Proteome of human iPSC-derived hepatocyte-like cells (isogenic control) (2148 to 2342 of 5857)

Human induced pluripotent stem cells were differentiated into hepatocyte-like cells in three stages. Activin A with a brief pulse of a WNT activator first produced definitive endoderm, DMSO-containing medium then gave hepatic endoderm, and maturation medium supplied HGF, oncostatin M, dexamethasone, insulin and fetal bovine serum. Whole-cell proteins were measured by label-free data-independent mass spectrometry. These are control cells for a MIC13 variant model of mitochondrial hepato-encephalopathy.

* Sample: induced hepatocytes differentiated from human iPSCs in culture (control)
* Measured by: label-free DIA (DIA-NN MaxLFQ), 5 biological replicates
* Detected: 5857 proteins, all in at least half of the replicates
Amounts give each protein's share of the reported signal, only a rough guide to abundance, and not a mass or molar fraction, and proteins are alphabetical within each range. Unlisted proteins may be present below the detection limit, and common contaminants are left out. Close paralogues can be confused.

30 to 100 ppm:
* AADAT Kynurenine/alpha-aminoadipate aminotransferase, mitochondrial
* ABCE1 ATP-binding cassette sub-family E member 1
* ACTR10 Actin-related protein 10
* ALG1 Chitobiosyldiphosphodolichol beta-mannosyltransferase
* ALOX5 Polyunsaturated fatty acid 5-lipoxygenase
* APOL2 Apolipoprotein L2
* APPL1 DCC-interacting protein 13-alpha
* ARF5 ADP-ribosylation factor 5
* ARHGAP1 Rho GTPase-activating protein 1
* ARHGAP17 Rho GTPase-activating protein 17
* ARHGEF16 Rho guanine nucleotide exchange factor 16
* ARID3B AT-rich interactive domain-containing protein 3B
* ARMT1 Damage-control phosphatase ARMT1
* ARSL Arylsulfatase L
* ATG9A Autophagy-related protein 9A
* ATP6V1C1 V-type proton ATPase subunit C 1
* AUP1 Lipid droplet-regulating VLDL assembly factor AUP1
* BAG2 BAG family molecular chaperone regulator 2
* BCKDHB 2-oxoisovalerate dehydrogenase subunit beta, mitochondrial
* BCL2L1 Bcl-2-like protein 1
* BET1 BET1 homolog
* C1QBP Complement component 1 Q subcomponent-binding protein, mitochondrial
* CAPG Macrophage-capping protein
* CBX1 Chromobox protein homolog 1
* CBX3 Chromobox protein homolog 3
* CCDC51 Mitochondrial potassium channel
* CDC37 Hsp90 co-chaperone Cdc37
* CDK11B Cyclin-dependent kinase 11B
* CDK2 Cyclin-dependent kinase 2
* CIAO1 Probable cytosolic iron-sulfur protein assembly protein CIAO1
* CIRBP Cold-inducible RNA-binding protein
* CLIP1 CAP-Gly domain-containing linker protein 1
* CLPTM1 Putative lipid scramblase CLPTM1
* CNOT1 CCR4-NOT transcription complex subunit 1
* COL6A1 Collagen alpha-1(VI) chain
* COPS6 COP9 signalosome complex subunit 6
* COPS7B COP9 signalosome complex subunit 7b
* CPNE3 Copine-3
* CPSF3 Cleavage and polyadenylation specificity factor subunit 3
* CSTF2T Cleavage stimulation factor subunit 2 tau variant
* CTR9 RNA polymerase-associated protein CTR9 homolog
* CWC15 Spliceosome-associated protein CWC15 homolog
* DAD1 Dolichyl-diphosphooligosaccharide--protein glycosyltransferase subunit DAD1
* DDI2 Protein DDI1 homolog 2
* DDX6 Probable ATP-dependent RNA helicase DDX6
* DHX30 ATP-dependent RNA helicase DHX30
* DPM3 Dolichol-phosphate mannosyltransferase subunit 3
* DST Dystonin
* DTNB Dystrobrevin beta
* DUT Deoxyuridine 5'-triphosphate nucleotidohydrolase, mitochondrial
* DYNC1I2 Cytoplasmic dynein 1 intermediate chain 2
* ECHDC2 Enoyl-CoA hydratase domain-containing protein 2, mitochondrial
* EHD4 EH domain-containing protein 4
* EI24 Etoposide-induced protein 2.4 homolog
* ELOB Elongin-B
* ERO1A ERO1-like protein alpha
* EXD2 Exonuclease 3'-5' domain-containing protein 2
* EXOC4 Exocyst complex component 4
* EXOC6B Exocyst complex component 6B
* EXOC7 Exocyst complex component 7
* EXOSC8 Exosome complex component RRP43
* FAM241B Protein FAM241B
* FAM50A Protein FAM50A
* FASTKD5 FAST kinase domain-containing protein 5, mitochondrial
* FLII Protein flightless-1 homolog
* FXR2 RNA-binding protein FXR2
* FZD5 Frizzled-5
* GALNT1 Polypeptide N-acetylgalactosaminyltransferase 1
* GMPPA Mannose-1-phosphate guanylyltransferase regulatory subunit alpha
* GNL3 Guanine nucleotide-binding protein-like 3
* GTF2F1 General transcription factor IIF subunit 1
* GXYLT1 Glucoside xylosyltransferase 1
* H2AZ1/H2AZ2 Histone H2A.Z
* HARS1 Histidine--tRNA ligase, cytoplasmic
* HNRNPLL Heterogeneous nuclear ribonucleoprotein L-like
* HUWE1 E3 ubiquitin-protein ligase HUWE1
* IFNGR1 Interferon gamma receptor 1
* ITGA3 Integrin alpha-3
* JAGN1 Protein jagunal homolog 1
* JPT2 Jupiter microtubule associated homolog 2
* KCT2 Keratinocyte-associated transmembrane protein 2
* KIF13B Kinesin-like protein KIF13B
* KPNA6 Importin subunit alpha-7
* LAMTOR4 Ragulator complex protein LAMTOR4
* LARP4 La-related protein 4
* LIG3 DNA ligase 3
* LIMS1 LIM and senescent cell antigen-like-containing domain protein 1
* LLGL1 Lethal(2) giant larvae protein homolog 1
* LSM1 U6 snRNA-associated Sm-like protein LSm1
* MAP4K4 Mitogen-activated protein kinase kinase kinase kinase 4
* MAPK8 Mitogen-activated protein kinase 8
* MBNL3 Muscleblind-like protein 3
* MCM7 DNA replication licensing factor MCM7
* MCTS1 Malignant T-cell-amplified sequence 1
* METAP1 Methionine aminopeptidase 1
* MOB4 MOB-like protein phocein
* MPP1 55 kDa erythrocyte membrane protein
* MPP7 MAGUK p55 subfamily member 7
* MRPL10 Large ribosomal subunit protein uL10m
* MRPL20 Large ribosomal subunit protein bL20m
* MRPL55 Large ribosomal subunit protein mL55
* MRPS6 Small ribosomal subunit protein bS6m
* MRS2 Magnesium transporter MRS2 homolog, mitochondrial
* MTAP S-methyl-5'-thioadenosine phosphorylase
* MYORG Myogenesis-regulating glycosidase
* NAA15 N-alpha-acetyltransferase 15, NatA auxiliary subunit
* NACA Nascent polypeptide-associated complex subunit alpha, muscle-specific form
* NAXD ATP-dependent (S)-NAD(P)H-hydrate dehydratase
* NDUFA4 Cytochrome c oxidase subunit NDUFA4
* NDUFB3 NADH dehydrogenase [ubiquinone] 1 beta subcomplex subunit 3
* NDUFC2 NADH dehydrogenase [ubiquinone] 1 subunit C2
* NDUFS7 NADH dehydrogenase [ubiquinone] iron-sulfur protein 7, mitochondrial
* NOL9 Polynucleotide 5'-hydroxyl-kinase NOL9
* NOP58 Nucleolar protein 58
* NPEPL1 Probable aminopeptidase NPEPL1
* NSFL1C NSFL1 cofactor p47
* NT5DC2 5'-nucleotidase domain-containing protein 2
* NUDT5 ADP-sugar pyrophosphatase
* NUP160 Nuclear pore complex protein Nup160
* NUP43 Nucleoporin Nup43
* PAF1 RNA polymerase II-associated factor 1 homolog
* PDSS2 All trans-polyprenyl-diphosphate synthase PDSS2
* PDZD11 PDZ domain-containing protein 11
* PECR Peroxisomal trans-2-enoyl-CoA reductase
* PELO Protein pelota homolog
* PEX11B Peroxisomal membrane protein 11B
* PEX14 Peroxisomal membrane protein PEX14
* PFDN2 Prefoldin subunit 2
* PFKM ATP-dependent 6-phosphofructokinase, muscle type
* PHYH Phytanoyl-CoA dioxygenase, peroxisomal
* PIGO GPI ethanolamine phosphate transferase 3, catalytic subunit
* PITPNB Phosphatidylinositol transfer protein beta isoform
* POMK Protein O-mannose kinase
* PPM1G Protein phosphatase 1G
* PPT2 Lysosomal thioesterase PPT2
* PRPF3 U4/U6 small nuclear ribonucleoprotein Prp3
* PSMB3 Proteasome subunit beta type-3
* PTPRK Receptor-type tyrosine-protein phosphatase kappa
* PURB Transcriptional regulator protein Pur-beta
* RAB23 Ras-related protein Rab-23
* RAB3A Ras-related protein Rab-3A
* RAB4A Ras-related protein Rab-4A
* RAB9A Ras-related protein Rab-9A
* RABL3 Rab-like protein 3
* RALY RNA-binding protein Raly
* RBM10 RNA-binding protein 10
* RBM28 RNA-binding protein 28
* RHEB GTP-binding protein Rheb
* RMND1 Required for meiotic nuclear division protein 1 homolog
* RNF5 E3 ubiquitin-protein ligase RNF5
* RPS10P5 Putative ribosomal protein eS10-like
* SAMHD1 Deoxynucleoside triphosphate triphosphohydrolase SAMHD1
* SARAF Store-operated calcium entry-associated regulatory factor
* SARS1 Serine--tRNA ligase, cytoplasmic
* SCAMP1 Secretory carrier-associated membrane protein 1
* SCD5 Stearoyl-CoA desaturase 5
* SDR39U1 Epimerase family protein SDR39U1
* SEC24D Protein transport protein Sec24D
* SERPINB1 Leukocyte elastase inhibitor
* SERPINE2 Glia-derived nexin
* SLC12A4 Solute carrier family 12 member 4
* SLC30A9 Proton-coupled zinc antiporter SLC30A9, mitochondrial
* SLC44A1 Choline transporter-like protein 1
* SLK STE20-like serine/threonine-protein kinase
* SMC1A Structural maintenance of chromosomes protein 1A
* SNRPB2 U2 small nuclear ribonucleoprotein B''
* SRP19 Signal recognition particle 19 kDa protein
* STAU1 Double-stranded RNA-binding protein Staufen homolog 1
* STXBP3 Syntaxin-binding protein 3
* SUB1 Activated RNA polymerase II transcriptional coactivator p15
* SUGT1 Protein SGT1 homolog
* SUMF2 Inactive C-alpha-formylglycine-generating enzyme 2
* SUN2 SUN domain-containing protein 2
* THBD Thrombomodulin
* TIMM29 Mitochondrial import inner membrane translocase subunit Tim29
* TMEM109 Voltage-gated monoatomic cation channel TMEM109
* TMEM126A Transmembrane protein 126A
* TMEM63B Mechanosensitive cation channel TMEM63B
* TMEM65 Transmembrane protein 65
* TOMM22 Mitochondrial import receptor subunit TOM22 homolog
* TOMM40 Mitochondrial import receptor subunit TOM40 homolog
* TOP1 DNA topoisomerase 1
* TPD52 Tumor protein D52
* TRABD TraB domain-containing protein
* TRIP10 Cdc42-interacting protein 4
* TTLL12 Tubulin--tyrosine ligase-like protein 12
* UBE2M NEDD8-conjugating enzyme Ubc12
* UFC1 Ubiquitin-fold modifier-conjugating enzyme 1
* UFSP2 Ufm1-specific protease 2
* UMPS Uridine 5'-monophosphate synthase
* UQCC2 Ubiquinol-cytochrome c reductase complex assembly factor 2
* VBP1 Prefoldin subunit 3
* WDR26 WD repeat-containing protein 26
* YLPM1 YLP motif-containing protein 1
* ZRANB2 Zinc finger Ran-binding domain-containing protein 2